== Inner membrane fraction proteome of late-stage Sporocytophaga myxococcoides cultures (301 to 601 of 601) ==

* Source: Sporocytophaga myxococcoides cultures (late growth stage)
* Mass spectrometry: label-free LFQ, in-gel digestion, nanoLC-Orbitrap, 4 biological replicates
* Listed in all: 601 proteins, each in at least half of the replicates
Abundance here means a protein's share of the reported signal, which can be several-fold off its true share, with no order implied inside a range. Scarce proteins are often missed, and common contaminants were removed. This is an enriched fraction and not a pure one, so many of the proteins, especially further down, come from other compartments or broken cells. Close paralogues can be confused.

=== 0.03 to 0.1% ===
* argF' N-succinylornithine carbamoyltransferase [A0A098LBZ1]
* dapA 4-hydroxy-tetrahydrodipicolinate synthase [A0A098LM87]
* fabH Beta-ketoacyl-[acyl-carrier-protein] synthase III [A0A098LFU6]
* folD Bifunctional protein FolD [A0A098LLP9]
* gcvP Glycine dehydrogenase (decarboxylating) [A0A098LC37]
* gyrA DNA gyrase subunit A [A0A098LJK1]
* hisC Histidinol-phosphate aminotransferase [A0A098LB23]
* leuC 3-isopropylmalate dehydratase large subunit [A0A098LDQ1]
* metG Methionine--tRNA ligase [A0A098LJY8]
* mltG Endolytic murein transglycosylase [A0A098L8Q1]
* MYP_100 Leucine-rich repeat-containing protein [A0A098L953]
* MYP_1026 Aminopeptidase [A0A098LCM4]
* MYP_1033 Uncharacterized protein [A0A098LA90]
* MYP_1045 Glucose sorbosone dehydrogenase [A0A098LBN1]
* MYP_1173 Acetylornithine aminotransferase [A0A098LAK6]
* MYP_1258 ornithine aminotransferase [A0A098LAT0]
* MYP_1297 Outer membrane protein beta-barrel domain-containing protein [A0A098LC96]
* MYP_1335 50S ribosomal protein L16 [A0A098LCC4]
* MYP_1836 Acetylornithine deacetylase [A0A098LE86]
* MYP_1879 Tetratricopeptide TPR_2 repeat-containing protein [A0A098LCD6]
* MYP_192 Tryptophan halogenase [A0A098L8E4]
* MYP_2145 DUF1573 domain-containing protein [A0A098LER3]
* MYP_2233 Methylenetetrahydrofolate reductase [A0A098LDJ1]
* MYP_2236 Methionine synthase [A0A098LFY3]
* MYP_2246 Tryptophan 2,3-dioxygenase [A0A098LFZ3]
* MYP_2247 glutaryl-CoA dehydrogenase (ETF) [A0A098LF06]
* MYP_2320 Leucine-binding protein domain-containing protein [A0A098LF52]
* MYP_2335 Chromosome partitioning protein ParB [A0A098LF61]
* MYP_245 OmpA-like domain-containing protein [A0A098L9G5]
* MYP_2570 Protease [A0A098LEK4]
* MYP_2602 TonB-dependent receptor [A0A098LGY9]
* MYP_2641 Thioredoxin reductase [A0A098LG48]
* MYP_2666 Glycoside hydrolase family 5 domain-containing protein [A0A098LG73]
* MYP_2678 Alginate export domain-containing protein [A0A098LG61]
* MYP_2893 Lipid/polyisoprenoid-binding YceI-like domain-containing protein [A0A098LGR9]
* MYP_2936 Long-chain-fatty-acid--CoA ligase [A0A098LGV1]
* MYP_3158 DUF3857 domain-containing protein [A0A098LHK8]
* MYP_331 Glycosyl hydrolase [A0A098L8I8]
* MYP_3411 Membrane protein [A0A098LI90]
* MYP_3540 Phosphoenolpyruvate carboxylase [A0A098LH56]
* MYP_3552 Phage tail protein [A0A098LJR9]
* MYP_3667 Uncharacterized protein [A0A098LJV2]
* MYP_3686 Dihydrolipoamide acetyltransferase component of pyruvate dehydrogenase complex [A0A098LJ92]
* MYP_3689 Glycoside hydrolase family protein [A0A098LHN5]
* MYP_3811 Endoglucanase [A0A098LHW8]
* MYP_3903 Decarboxylase [A0A098LKG9]
* MYP_3930 Carbamoyl-phosphate-synthetase [A0A098LI94]
* MYP_3939 Uncharacterized protein [A0A098LJP5]
* MYP_4183 DUF4230 domain-containing protein [A0A098LLE7]
* MYP_4349 Beta-glucanase [A0A098LKT9]
* MYP_4435 Outer membrane efflux protein [A0A098LJQ3]
* MYP_4685 1,4-alpha-glucan branching enzyme [A0A098LKG1]
* MYP_4695 Acetyl-CoA carboxylase [A0A098LKH2]
* MYP_4764 Aconitate hydratase [A0A098LM13]
* MYP_4846 WD-40-like repeat-containing protein [A0A098LKU5]
* MYP_4913 acetyl-CoA C-acetyltransferase [A0A098LML5]
* MYP_4929 Deoxyhypusine synthase [A0A098LNK6]
* MYP_579 ATPase [A0A098LB11]
* MYP_59 VWA domain-containing protein [A0A098L9N1]
* MYP_897 Uncharacterized protein [A0A098L9Q9]
* MYP_937 Gliding motility-like protein [A0A098L9U0]
* nusA Transcription termination/antitermination protein NusA [A0A098LMG9]
* plsX Phosphate acyltransferase [A0A098LEV8]
* proS Proline--tRNA ligase [A0A098LCG3]
* prs Ribose-phosphate pyrophosphokinase [A0A098LHS3]
* purC Phosphoribosylaminoimidazole-succinocarboxamide synthase [A0A098LME1]
* purK N5-carboxyaminoimidazole ribonucleotide synthase [A0A098LDP9]
* pyrB Aspartate carbamoyltransferase [A0A098LC03]
* pyrG CTP synthase [A0A098LF76]
* rplV Large ribosomal subunit protein uL22 [A0A098LB02]
* rplW Large ribosomal subunit protein uL23 [A0A098LCC0]
* rpsP Small ribosomal subunit protein bS16 [A0A098LCZ0]
* smc Chromosome partition protein Smc [A0A098L915]
* thrB Homoserine kinase [A0A098LBZ7]
* topA DNA topoisomerase 1 [A0A098LAU1]
* trpA Tryptophan synthase alpha chain [A0A098LC71]
* trpB Tryptophan synthase beta chain [A0A098LC74]
* tsf Elongation factor Ts [A0A098L9Q7]
* yidC Membrane protein insertase YidC [A0A098LDS3]

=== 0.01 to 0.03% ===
* adk Adenylate kinase [A0A098LA85]
* alaS Alanine--tRNA ligase [A0A098LDI3]
* atpB ATP synthase subunit a [A0A098LBF8]
* carA Carbamoyl phosphate synthase small chain [A0A098LCU0]
* fabZ Multifunctional fusion protein [A0A098LHU7]
* guaB Inosine-5'-monophosphate dehydrogenase [A0A098LMN4]
* hemL Glutamate-1-semialdehyde 2,1-aminomutase [A0A098LDN7]
* hisS Histidine--tRNA ligase [A0A098LA55]
* ileS Isoleucine--tRNA ligase [A0A098LAE9]
* ilvA L-threonine dehydratase [A0A098LEP2]
* ispG 4-hydroxy-3-methylbut-2-en-1-yl diphosphate synthase (flavodoxin) [A0A098LMB2]
* lepA Elongation factor 4 [A0A098LKC9]
* lon Lon protease [A0A098LEF4]
* lysA Diaminopimelate decarboxylase [A0A098LDN2]
* menB 1,4-dihydroxy-2-naphthoyl-CoA synthase [A0A098LJY2]
* MYP_1068 dTDP-4-dehydrorhamnose reductase [A0A098LAB9]
* MYP_1093 Enoyl-CoA hydratase [A0A098LAD9]
* MYP_11 GH3 auxin-responsive promoter [A0A098L866]
* MYP_1179 Bifunctional aspartokinase I/homoserine dehydrogenase I [A0A098LAI2]
* MYP_1189 Uracil phosphoribosyltransferase [A0A098LAI9]
* MYP_1241 Dehydrogenase [A0A098LCR7]
* MYP_1268 Secretion system C-terminal sorting domain-containing protein [A0A098LAU0]
* MYP_1364 DUF4468 domain-containing protein [A0A098LB04]
* MYP_14 LysM domain-containing protein [A0A098L9K0]
* MYP_1441 3-dehydroquinate synthase [A0A098LCV7]
* MYP_1514 EF-hand domain-containing protein [A0A098LBL1]
* MYP_1577 Band 7 domain-containing protein [A0A098LD60]
* MYP_158 PKD-like domain-containing protein [A0A098L8S2]
* MYP_159 Bacteroidetes-specific putative membrane protein [A0A098L9U1]
* MYP_1602 beta-glucosidase [A0A098LD81]
* MYP_1641 Ribonuclease G [A0A098LE47]
* MYP_1643 Gliding motility protein [A0A098LBV2]
* MYP_1656 Outer membrane protein beta-barrel domain-containing protein [A0A098LE50]
* MYP_1671 DUF4380 domain-containing protein [A0A098LE53]
* MYP_1734 VCBS repeat-containing protein [A0A098LC32]
* MYP_1774 Uncharacterized protein [A0A098LC62]
* MYP_1775 Oxidoreductase [A0A098LDM1]
* MYP_1794 cellulase [A0A098LC75]
* MYP_1807 Magnesium chelatase subunit ChlI [A0A098LDQ3]
* MYP_1909 beta-glucosidase [A0A098LCF8]
* MYP_1918 Branched-chain amino acid ABC transporter periplasmic protein [A0A098LCI0]
* MYP_1940 Outer membrane protein beta-barrel domain-containing protein [A0A098LE29]
* MYP_2020 Phosphate ABC transporter ATP-binding protein [A0A098LEE6]
* MYP_2026 Cyclohex-1-ene-1-carbonyl-CoA dehydrogenase [A0A098LFH4]
* MYP_2040 Glycosyl transferase family 2 [A0A098LEG4]
* MYP_2066 Arylsulfatase [A0A098LFI2]
* MYP_2132 OmpA-like domain-containing protein [A0A098LEQ7]
* MYP_2156 cellulase [A0A098LFP4]
* MYP_2238 Phosphatase GppA [A0A098LDJ4]
* MYP_2264 alanine transaminase [A0A098LDJ6]
* MYP_23 Methylcrotonoyl-CoA carboxylase [A0A098L8P2]
* MYP_2334 Chromosome partitioning protein ParA [A0A098LDP7]
* MYP_2436 DUF4136 domain-containing protein [A0A098LFD8]
* MYP_2646 DUF349 domain-containing protein [A0A098LG53]
* MYP_284 Amidophosphoribosyltransferase [A0A098L9X6]
* MYP_3030 Peptidase M3A/M3B catalytic domain-containing protein [A0A098LFR1]
* MYP_3156 Uncharacterized protein [A0A098LHM9]
* MYP_3320 FAD linked oxidase domain-containing protein [A0A098LGH7]
* MYP_3392 SAM-dependent methyltransferase [A0A098LJ23]
* MYP_34 Aminotransferase [A0A098L9L3]
* MYP_3490 Gingipain domain-containing protein [A0A098LH15]
* MYP_3507 Uncharacterized protein [A0A098LJP2]
* MYP_3521 Uncharacterized protein [A0A098LIT9]
* MYP_3522 DNA topoisomerase (ATP-hydrolyzing) [A0A098LJQ5]
* MYP_3545 Peptidase C14, caspase catalytic subunit p20, putative [A0A098LH61]
* MYP_3550 Uncharacterized protein [A0A098LH65]
* MYP_3553 Conserved hypothetical phage tail region protein [A0A098LIP5]
* MYP_3555 Contractile injection system tube protein N-terminal domain-containing protein [A0A098LH73]
* MYP_3609 Lactate dehydrogenase-like oxidoreductase [A0A098LHG2]
* MYP_3708 Cystathionine beta-lyase/cystathionine gamma-synthase [A0A098LJ39]
* MYP_3723 Ferritin [A0A098LJ54]
* MYP_3794 Chemotaxis protein CheY [A0A098LJB7]
* MYP_38 D-alpha,beta-D-heptose 7-phosphate 1-kinase [A0A098L8P7]
* MYP_3867 Outer membrane protein beta-barrel domain-containing protein [A0A098LJN6]
* MYP_3931 Putative hemolysin secretion transport system membrane protein [A0A098LI71]
* MYP_3998 Histidine kinase hamp region domain protein [A0A098LL48]
* MYP_4036 3-hydroxybutyryl-CoA dehydrogenase [A0A098LIJ6]
* MYP_4117 Chaperone protein HtpG [A0A098LKM8]
* MYP_4152 ABC transporter [A0A098LKQ3]
* MYP_4249 Histidine ammonia-lyase [A0A098LKK6]
* MYP_4281 LysM repeat-containing protein [A0A098LJ87]
* MYP_4360 TPM domain-containing protein [A0A098LJI5]
* MYP_4499 MerR family transcriptional regulator [A0A098LLC4]
* MYP_4507 Alpha-2-macroglobulin domain-containing protein [A0A098LLT8]
* MYP_4570 Peptidyl-prolyl cis-trans isomerase [A0A098LK58]
* MYP_4674 Uncharacterized protein [A0A098LLS0]
* MYP_4680 Uncharacterized protein [A0A098LKF6]
* MYP_4704 Outer membrane protein beta-barrel domain-containing protein [A0A098LLV6]
* MYP_4729 KWG repeat-containing protein [A0A098LLY1]
* MYP_4746 Cytochrome c oxidase subunit I [A0A098LKJ9]
* MYP_4749 Cytochrome C [A0A098LLZ8]
* MYP_4757 Type 9 secretion system plug protein N-terminal domain-containing protein [A0A098LMC7]
* MYP_4777 Mucoidy inhibitor MuiA family protein [A0A098LME0]
* MYP_4809 Phosphopeptide-binding protein [A0A098LM60]
* MYP_4812 NAD-dependent epimerase/dehydratase domain-containing protein [A0A098LMG3]
* MYP_4817 Cyclohexane-1-carbonyl-CoA dehydrogenase [A0A098LMG6]
* MYP_4828 OmpH family outer membrane protein [A0A098LN88]
* MYP_4923 Response regulator of the LytR/AlgR family [A0A098LMM0]
* MYP_4943 Outer membrane protein beta-barrel domain-containing protein [A0A098LMM9]
* MYP_4955 aspartate kinase [A0A098LMN3]
* MYP_533 GTP cyclohydrolase 1 type 2 homolog [A0A098LA70]
* MYP_547 IMP dehydrogenase [A0A098L8Y5]
* MYP_558 AAA domain-containing protein [A0A098LA89]
* MYP_620 SCP domain-containing protein [A0A098LAE5]
* MYP_67 DUF6089 domain-containing protein [A0A098L893]
* MYP_704 Electron transfer flavoprotein subunit beta [A0A098LAL2]
* MYP_717 Outer membrane receptor protein [A0A098L9C2]
* MYP_735 NADH-quinone oxidoreductase subunit F [A0A098LBB6]
* MYP_757 Ig-like domain-containing protein [A0A098L9F1]
* MYP_782 Penicillin-binding protein activator LpoB [A0A098L9G7]
* MYP_906 ATPase AAA [A0A098LB65]
* MYP_919 histidine kinase [A0A098LB62]
* MYP_936 Gliding motility protein [A0A098LB93]
* MYP_940 Glycosyltransferase [A0A098LBF7]
* MYP_955 Fe-S oxidoreductase, dehydrogenase subunit [A0A098LCL0]
* MYP_984 beta-N-acetylhexosaminidase [A0A098LBI1]
* MYP_992 aldehyde dehydrogenase (NAD(+)) [A0A098LA54]
* nadE Glutamine-dependent NAD(+) synthetase [A0A098LHZ2]
* pdhA Pyruvate dehydrogenase E1 component subunit alpha [A0A098LCE8]
* pdxJ Pyridoxine 5'-phosphate synthase [A0A098LKW0]
* pheT Phenylalanine--tRNA ligase beta subunit [A0A098L9P3]
* polA DNA polymerase I [A0A098LL69]
* pyrE Orotate phosphoribosyltransferase [A0A098LA52]
* pyrH Uridylate kinase [A0A098LIW5]
* queA S-adenosylmethionine:tRNA ribosyltransferase-isomerase [A0A098L8Q8]
* rpe Ribulose-phosphate 3-epimerase [A0A098LBC5]
* rplJ Large ribosomal subunit protein uL10 [A0A098LKD1]
* rplL Large ribosomal subunit protein bL12 [A0A098LJ20]
* rplO Large ribosomal subunit protein uL15 [A0A098LCD8]
* rpsH Small ribosomal subunit protein uS8 [A0A098LCD4]
* rpsJ Small ribosomal subunit protein uS10 [A0A098LCC1]
* rpsM Small ribosomal subunit protein uS13 [A0A098LCT9]
* secE Protein translocase subunit SecE [A0A098LJ14]
* thrS Threonine--tRNA ligase [A0A098LIH8]
* ychF Ribosome-binding ATPase YchF [A0A098LM09]

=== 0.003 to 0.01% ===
* accD Acetyl-coenzyme A carboxylase carboxyl transferase subunit beta [A0A098LM48]
* argS Arginine--tRNA ligase [A0A098LJR8]
* glmS Glutamine--fructose-6-phosphate aminotransferase [isomerizing] [A0A098LD22]
* hisA 1-(5-phosphoribosyl)-5-[(5-phosphoribosylamino)methylideneamino] imidazole-4-carboxamide isomerase [A0A098L924]
* hisD Histidinol dehydrogenase [A0A098L918]
* hldD ADP-L-glycero-D-manno-heptose-6-epimerase [A0A098LMS6]
* infB Translation initiation factor IF-2 [A0A098LKS3]
* infC Translation initiation factor IF-3 [A0A098LH38]
* ligA DNA ligase [A0A098LKG7]
* lpxD UDP-3-O-acylglucosamine N-acyltransferase [A0A098LJH3]
* MYP_111 Zinc protease [A0A098L8A1]
* MYP_1132 L-glutamate gamma-semialdehyde dehydrogenase [A0A098LBW1]
* MYP_1187 DNA polymerase IV [A0A098LC05]
* MYP_1274 non-specific protein-tyrosine kinase [A0A098LAQ5]
* MYP_151 Nitrite reductase [A0A098L8B7]
* MYP_1574 SWIM-type domain-containing protein [A0A098LBQ9]
* MYP_1584 Transferase [A0A098LBR6]
* MYP_1601 Peptidase S8/S53 subtilisin kexin sedolisin [A0A098LE28]
* MYP_1603 DoxX family protein [A0A098LBS3]
* MYP_1726 Uncharacterized protein [A0A098LE64]
* MYP_1753 Retaining beta-glycosidase [A0A098LC42]
* MYP_1758 Nucleoside diphosphate kinase [A0A098LC46]
* MYP_1829 Phosphoglucosamine mutase [A0A098LCA1]
* MYP_1936 OmpA-like domain-containing protein [A0A098LEK6]
* MYP_1950 Uncharacterized protein [A0A098LE38]
* MYP_2000 SPOR domain-containing protein [A0A098LEC7]
* MYP_2121 N-acetyltransferase domain-containing protein [A0A098LFK8]
* MYP_2146 Alanine dehydrogenase [A0A098LFN4]
* MYP_221 Carbon-nitrogen hydrolase [A0A098L8E3]
* MYP_2331 FOG protein containing PKD repeat [A0A098LG82]
* MYP_2495 Lipopolysaccharide biosynthesis protein [A0A098LED9]
* MYP_2499 Glycosyl transferase family 3 N-terminal domain-containing protein [A0A098LED1]
* MYP_2621 Uncharacterized protein [A0A098LG29]
* MYP_2629 KWG repeat-containing protein [A0A098LEQ2]
* MYP_2731 histidine kinase [A0A098LGD7]
* MYP_2849 Outer membrane cobalamin receptor protein [A0A098LF81]
* MYP_2852 Luciferase-like monooxygenase [A0A098LHK0]
* MYP_2952 Radical SAM protein [A0A098LHX4]
* MYP_3067 Glycoside hydrolase [A0A098LID2]
* MYP_3131 Alpha,alpha-trehalose-phosphate synthase [A0A098LHK4]
* MYP_3132 Lipid/polyisoprenoid-binding YceI-like domain-containing protein [A0A098LIE5]
* MYP_319 Transcriptional regulator [A0A098L9Y3]
* MYP_3416 Ig-like domain-containing protein [A0A098LI93]
* MYP_3495 DUF1343 domain-containing protein [A0A098LH17]
* MYP_3517 DUF4468 domain-containing protein [A0A098LJQ1]
* MYP_3691 CBM-cenC domain-containing protein [A0A098LJ98]
* MYP_3796 alanine dehydrogenase [A0A098LHV3]
* MYP_3932 ABC transporter ATP-binding protein [A0A098LJT2]
* MYP_3959 Dehydrogenase [A0A098LJW8]
* MYP_4042 Manganese ABC transporter ATP-binding protein [A0A098LKH0]
* MYP_4136 Uncharacterized protein [A0A098LIU0]
* MYP_4188 Organic solvent tolerance-like N-terminal domain-containing protein [A0A098LLF1]
* MYP_4195 Enoyl-[acyl-carrier-protein] reductase [NADH] [A0A098LJ44]
* MYP_4265 Beta-ACP synthase [A0A098LJB0]
* MYP_4388 ABC transporter domain-containing protein [A0A098LLY5]
* MYP_4437 Putative Co/Zn/Cd efflux system membrane fusion protein [A0A098LL87]
* MYP_4521 ribonucleoside-diphosphate reductase [A0A098LJZ4]
* MYP_4528 ABC transporter ATP-binding protein [A0A098LML6]
* MYP_4548 Glutamate dehydrogenase [A0A098LMM3]
* MYP_461 HAMP domain-containing protein [A0A098L8T7]
* MYP_4640 MFS transporter [A0A098LKB2]
* MYP_4658 Glycogen debranching enzyme [A0A098LMT5]
* MYP_4814 Nucleotide sugar dehydrogenase [A0A098LM65]
* MYP_4841 AB hydrolase-1 domain-containing protein [A0A098LKU1]
* MYP_621 DNA polymerase III subunit epsilon [A0A098L946]
* MYP_734 NADH dehydrogenase subunit G [A0A098LAN6]
* MYP_766 DNA polymerase III subunit delta [A0A098LAR0]
* MYP_885 UDP-N-acetylmuramate--alanine ligase [A0A098LBE6]
* MYP_95 Pseudouridylate synthase [A0A098L950]
* MYP_991 Serine protease [A0A098LBJ6]
* ppk Polyphosphate kinase [A0A098LFY8]
* proC Pyrroline-5-carboxylate reductase [A0A098LDR1]
* rpmB Large ribosomal subunit protein bL28 [A0A098LAP1]
* rpsF Small ribosomal subunit protein bS6 [A0A098LG98]
* rpsK Small ribosomal subunit protein uS11 [A0A098LCE2]
* rpsR Small ribosomal subunit protein bS18 [A0A098LF89]
* trpD Anthranilate phosphoribosyltransferase [A0A098LDN0]

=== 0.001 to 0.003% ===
* asnA Aspartate--ammonia ligase [A0A098LIP8]
* cas9 CRISPR-associated endonuclease Cas9 [A0A098LI38]
* MYP_1801 Porin [A0A098LE79]
* MYP_2144 Transketolase [A0A098LDA8]
* MYP_3347 Extradiol dioxygenase [A0A098LIX4]
* MYP_4577 Sigma factor sigB regulation protein [A0A098LK61]
* MYP_622 UDP-N-acetylmuramate:L-alanyl-gamma-D-glutamyl-meso-diaminopimelate ligase [A0A098L941]
* MYP_763 NTE family protein rssA [A0A098L9E3]
* rplM Large ribosomal subunit protein uL13 [A0A098L895]
* rpmE2 Large ribosomal subunit protein bL31B [A0A098LCN1]